Title: Mus musculus Nfasc (Neurofascin) [Q810U3]

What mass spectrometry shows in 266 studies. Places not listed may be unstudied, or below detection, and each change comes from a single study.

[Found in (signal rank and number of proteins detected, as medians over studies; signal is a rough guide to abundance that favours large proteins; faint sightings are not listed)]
  dentate gyrus; no. 130 of 3800 (2 studies, 83 to 170)
  thalamus; no. 160 of 5200 (2 studies, 110 to 200)
  medial prefrontal cortex; no. 130 of 2400 (1 study)
  ventral tegmental area; no. 170 of 3200 (1 study)
  brain interstitial fluid; no. 78 of 510 (1 study)
  cerebral cortex; no. 250 of 4400 (16 studies, middle half 220 to 390)
  brain; no. 250 of 4400 (47 studies, middle half 180 to 400)
  corpus callosum; no. 280 of 5100 (2 studies, 220 to 340)
  hippocampus; no. 260 of 4100 (48 studies, middle half 190 to 340)
  prefrontal cortex; no. 310 of 5600 (4 studies, 220 to 680)
  striatum; no. 300 of 4700 (11 studies, middle half 270 to 430)
  cortex; no. 220 of 2500 (5 studies, 120 to 360)
  midbrain; no. 350 of 5100 (1 study)
  hippocampal graft (Homo sapiens with Mus musculus); no. 460 of 7600 (1 study)
  hypothalamus; no. 330 of 3900 (9 studies, middle half 280 to 490)
  motor cortex; no. 250 of 2100 (1 study)
  medial forebrain bundle; no. 210 of 1500 (1 study)
  spinal cord; no. 320 of 3300 (6 studies, 180 to 610)
  ventral mesencephalon; no. 230 of 1500 (1 study)
  caudate putamen; no. 230 of 1500 (1 study)
  brainstem; no. 430 of 5000 (2 studies, 230 to 640)
  frontal cortex; no. 400 of 4200 (3 studies, 200 to 830)
  muscle-tendon junction; no. 370 of 3400 (1 study)
  nucleus accumbens; no. 260 of 1700 (4 studies, 230 to 330)
  cerebellum; no. 390 of 3500 (12 studies, middle half 330 to 440)
  hippocampal slice culture; no. 340 of 1800 (1 study)
  hippocampal CA pyramidal cell layer; no. 500 of 3800 (1 study)
  cerebrospinal fluid; no. 280 of 1100 (7 studies, 210 to 340)
  peripheral nerve; no. 460 of 2900 (1 study)
  dentate gyrus granule cell layer; no. 560 of 3700 (1 study)
  neural retina; no. 820 of 6200 (2 studies, 710 to 920)
  sciatic nerve; no. 890 of 5500 (6 studies, 200 to 2000)
  forebrain; no. 840 of 4700 (2 studies, 210 to 1500)
  mixed forebrain culture; no. 760 of 3300 (1 study)
  Purkinje cells; no. 680 of 2600 (1 study)
  hippocampal neurons; no. 1200 of 7300 (2 studies, 1100 to 1300)
  retina; no. 810 of 3100 (15 studies, middle half 550 to 920)
  cultured hippocampal neurons; no. 1100 of 4400 (1 study)
  circle of Willis; no. 1000 of 4000 (1 study)
  suprachiasmatic nucleus; no. 670 of 1500 (1 study)
  embryonic cerebral cortex; no. 1400 of 6200 (2 studies, 1300 to 1400)
  cortico-hippocampal neurons; no. 1100 of 3800 (1 study)
  neuroblastoma tumor; no. 1800 of 8200 (2 studies, 1800 to 1900)
  dorsal root ganglion; no. 2100 of 7900 (3 studies, 1200 to 3000)
  primary neurons; no. 2400 of 9200 (1 study)
  cortical neurons; no. 1900 of 5500 (7 studies, 280 to 3400)
  cerebral microvessels; no. 1300 of 2300 (1 study)
  MIN6 cells; no. 2700 of 8300 (1 study)
  astrocytes; no. 2600 of 6800 (2 studies, 1200 to 4100)
  peritoneal exudate cells; no. 2300 of 4700 (1 study)
  forearm bone; no. 2800 of 6400 (1 study)
  neocortex; no. 2800 of 5100 (1 study)
  tendon; no. 2300 of 3600 (1 study)
  cortical neurons (Mus musculus with West Nile virus); no. 2700 of 4800 (1 study)
  cortical cultures; no. 2600 of 4200 (1 study)
  pancreatic islets; no. 4000 of 8400 (3 studies, 3200 to 4000)
  cortical cultures (Mus musculus with Human alphaherpesvirus 1); no. 2800 of 4100 (1 study)
  peritoneal mast cells; no. 3200 of 4700 (1 study)
  pancreas; no. 4000 of 7000 (3 studies, 1700 to 4500)
  brain endothelial cells; no. 4100 of 7200 (1 study)
  blood myeloid cells; no. 3900 of 6000 (1 study)
  spleen; no. 4500 of 7400 (2 studies, 3600 to 5400)
  microglia; no. 4800 of 7400 (3 studies, 4000 to 6500)
  embryo head; no. 5000 of 7400 (1 study)

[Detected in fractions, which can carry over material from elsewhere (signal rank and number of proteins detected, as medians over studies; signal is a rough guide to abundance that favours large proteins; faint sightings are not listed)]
  forebrain, integral membranes; no. 60 of 1900 (1 study)
  brain, membranes; no. 91 of 3900 (3 studies, 76 to 160)
  cerebral cortex, synaptic fraction; no. 79 of 1700 (1 study)
  cerebellum, synaptic membranes; no. 140 of 3000 (1 study)
  hippocampus, synaptic membranes; no. 140 of 2900 (1 study)
  brain, synaptoneurosomes; no. 170 of 4300 (1 study)
  brain and spinal cord, myelin; no. 180 of 4400 (1 study)
  spinal cord, insoluble fraction; no. 170 of 3800 (1 study)
  hippocampus, synaptosomes; no. 210 of 4800 (5 studies, 130 to 350)
  brain, synaptosomes; no. 130 of 1800 (1 study)
  brain, myelin; no. 80 of 640 (5 studies, 24 to 130)
  cerebral cortex, synaptoneurosomes; no. 240 of 5500 (2 studies, 160 to 320)
  prefrontal cortex, synaptic membranes; no. 180 of 3100 (1 study)
  cerebral cortex, synaptosomes; no. 260 of 6400 (2 studies, 210 to 310)
  hippocampus, FACS-sorted mossy fiber synaptosomes; no. 170 of 2400 (1 study)
  cerebral cortex, cytosol; no. 320 of 8200 (1 study)
  cerebral cortex, synaptic membranes; no. 130 of 1100 (1 study)
  striatum, synaptosomes; no. 290 of 4300 (2 studies, 130 to 440)
  striatum, synaptic membranes; no. 230 of 2700 (2 studies, 210 to 250)
  striatum synaptosomes, synaptosomes; no. 230 of 2500 (1 study)
  striatum, crude synaptosomes; no. 130 of 830 (1 study)
  synaptosomes; no. 240 of 2300 (2 studies, 230 to 240)
  brain, extracellular vesicles; no. 180 of 1300 (3 studies, 94 to 240)
  brain, mitochondria; no. 290 of 2700 (2 studies, 280 to 290)
  brain, synaptic vesicles; no. 340 of 3100 (1 study)
  hippocampus, autophagic vesicles; no. 270 of 1800 (1 study)
  hippocampus, cytosol; no. 560 of 7800 (1 study)
  brain, amyloid plaques; no. 170 of 610 (1 study)
  inferior colliculus, synaptosome-enriched P2 fraction; no. 510 of 4700 (1 study)
  retina, membranes; no. 650 of 4200 (1 study)
  frontal cortex, synaptosomes; no. 540 of 2800 (1 study)
  cortical cultures, culture medium; no. 530 of 2500 (1 study)
  cortical cultures, culture medium (Mus musculus with Human alphaherpesvirus 1); no. 560 of 2600 (1 study)
  cortical neuron neurites, neurites; no. 1000 of 4500 (1 study)
  hippocampus, P2 membrane fraction; no. 860 of 2900 (1 study)
  cortical neuron soma, soma; no. 1700 of 5800 (1 study)

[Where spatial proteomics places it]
  plasma membrane; cortical neurons

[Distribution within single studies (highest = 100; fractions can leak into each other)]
  brain 100, liver 14, kidney 13
  brain 100, liver 15, kidney 11
  brain 100, spleen 4, large intestine 2, stomach 2
  dorsal spinal cord 100, sciatic nerve 28, dorsal root ganglion 11, paw skin 2
  fractions of neural stem cells: nucleus 100, cytosol 42, whole 38

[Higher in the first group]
  brain of mice; aged vs postnatal day 25: 1.9x (n=3)
  brain of C57BL/6J mice; 4 weeks vs 1 week of age: 3.6x (n=9)
  CD11b-positive microglia isolated from cerebrum of mice; APP NL-G-F knock-in vs wild type, 12 months old: 1.8x (n=3)
  neocortex lysate of CD-1 mice; E15.5 vs E14: 2.6x (n=3)

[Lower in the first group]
  laser-microdissected brain tissue regions of mice; amyloid plaques of APPPS1-21 mice vs regions of non-transgenic littermates: 2.1x (n=6)
  heart tissue of mice; heterozygous Chchd10 mutant knock-in vs wild type: 1.3x (n=4)
  spleen of C57BL/6J mice; 4 weeks vs 1 week of age: 3.4x (n=10)

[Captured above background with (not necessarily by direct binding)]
  cerebellum homogenates of 5-week-old mice; photosensitizer compound 2 vs control compound: 8.6x (n=3)
  primary hippocampal neurons from wild-type neonatal mice cultured to DIV12, biotinylated by antibody-guided proximity labeling; anti-IgLON5 antibody-induced IgLON5 cluster proximity labeling vs control IgG labeling: 11x (n=4)
  streptavidin pull-downs from medial forebrain bundle of adult mice with APEX2 expressed in dopaminergic neurons; APEX2 labeling vs APEX2-negative control: 7.8x (n=4)
  streptavidin pull-downs from striatum of adult mice with APEX2 expressed in dopaminergic neurons; APEX2 labeling vs APEX2-negative control: 27x (n=4)
  streptavidin pull-downs from ventral midbrain of adult mice with APEX2 expressed in dopaminergic neurons; APEX2 labeling vs APEX2-negative control: 8.8x (n=4)

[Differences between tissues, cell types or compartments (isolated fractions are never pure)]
  Mus musculus; brain capillary fraction vs whole brain lysate: 3.9x lower (n=4)
  Mus musculus; isolated brain endothelial cells vs full brain tissue: 450x lower (n=4)
  Mus musculus; dorsal spinal cord vs dorsal root ganglia: 8.9x higher (n=6)
  Mus musculus; kidney vs brain: 7.6x lower (n=2)
  Mus musculus; kidney vs brain: 9.1x lower (n=2)
  Mus musculus; liver vs brain: 7.3x lower (n=2)
  Mus musculus; liver vs brain: 6.9x lower (n=2)
  mouse neural stem cells; nucleus vs whole cell input: 2.6x higher (n=4)
  mouse neural stem cells; nucleus vs cytosol: 2.4x higher (n=4)
  soleus muscle of mice, dissected into parts; tendon vs central muscle: 5.5x lower (n=4)
  soleus muscle of mice, dissected into parts; tendon vs muscle-tendon junction: 5.6x lower (n=4)

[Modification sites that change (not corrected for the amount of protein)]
  S1164 phosphorylation (Q810U3): hippocampus of adult male C57BL/6N mice; pilocarpine-induced status epilepticus vs mock treatment, both 4 h after, diazepam given to both: 2.6x higher (n=4)
  S1164 phosphorylation (Q810U3): hippocampus of adult male C57BL/6N mice; pilocarpine-induced status epilepticus vs mock treatment, both 24 h after, diazepam given to both: 1.9x higher (n=4)
  S1174 phosphorylation (Q810U3): hippocampus of adult male C57BL/6N mice; pilocarpine-induced status epilepticus vs mock treatment, both 4 h after, diazepam given to both: 1.7x higher (n=4)